Glycine max LOC100783652 Uncharacterized protein

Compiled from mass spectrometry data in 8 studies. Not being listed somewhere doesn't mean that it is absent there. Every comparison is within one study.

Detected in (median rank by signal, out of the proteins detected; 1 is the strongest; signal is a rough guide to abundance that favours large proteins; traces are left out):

seed	#100 of 3500 (1 study)
alternative protein food	#170 of 4300 (1 study)
miso (microbial community with Glycine max)	#110 of 1200 (1 study)
tofu	#120 of 1300 (1 study)
tempeh (microbial community with Glycine max)	#110 of 1100 (1 study)
leaf	#480 of 1900 (3 studies, 380 to 1100)
root	#860 of 5500 (1 study)
leaf (Glycine max with Tetranychus urticae)	#350 of 840 (1 study)
radicle	#690 of 3100 (1 study)

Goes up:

50 mM CaCl2 vs water — radicles of germinating soybean seeds — 1.5-fold (n=3)